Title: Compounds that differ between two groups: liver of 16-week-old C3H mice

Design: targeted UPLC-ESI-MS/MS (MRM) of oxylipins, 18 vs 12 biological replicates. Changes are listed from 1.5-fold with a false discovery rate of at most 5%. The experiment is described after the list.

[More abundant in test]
Prostaglandin F2alpha: 7×, q=0.0002
6-Keto-prostaglandin F1alpha: 3.5×, q=0.0002
12,13-Epoxy-11-oxo-9-octadecenoic acid: 2.2×, q=0.008
5-HETE: 1.7×, q=0.04
9-HEPE: 1.7×, q=0.02
5-HEPE: 1.6×, q=0.008

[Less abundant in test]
Prostaglandin E3: 6.2×, q=0.02
4-HDHA: 5.4×, q=0.0002
18-(3-Ethyloxiran-2-yl)octadeca-4,7,10,13,16-pentaenoic acid: 2.8×, q=9e-05
Leukotriene B5: 2.7×, q=0.008
19,20-DiHDPA: 2.2×, q=9e-05
15,16-EpODE: 2.2×, q=0.004
14,15-DiHETE: 2×, q=0.0003
12,13-DiHODE: 1.9×, q=0.04
17,18-EpETE: 1.8×, q=0.01
14,15-DiHETrE: 1.7×, q=0.004
9,10-Dihydroxystearic acid: 1.6×, q=0.004
11,12-DiHETrE: 1.6×, q=0.03

What differed: tx-j Atp7b mutant (Wilson disease model) vs C3H control. Wilson disease is caused by loss of the copper-exporting ATPase ATP7B, which leads copper to build up in the liver. The toxic milk (tx-j) mouse carries a spontaneous missense mutation in Atp7b on a C3H background. Livers were taken at 16 weeks, an early stage before fibrosis, from male and female tx-j and C3H control mice, and non-esterified oxylipins were measured with a targeted panel. Oxylipins are polyunsaturated fatty acid oxidation products formed by cyclooxygenases, lipoxygenases, cytochrome P450s and free-radical oxidation.

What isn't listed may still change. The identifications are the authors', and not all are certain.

The cyclooxygenase products prostaglandin F2alpha and 6-keto-prostaglandin F1alpha, the stable breakdown product of prostacyclin, are higher in tx-j liver, along with 5-HETE, 5-HEPE and the autoxidation marker 9-HEPE. Many of the lower species derive from omega-3 fatty acids, including EPA- and DHA-derived epoxides, diols and alcohols and prostaglandin E3. Tx-j pups must be raised by C3H foster dams, and both sexes were included, so early-life rearing and sex may add to differences beyond the Atp7b mutation.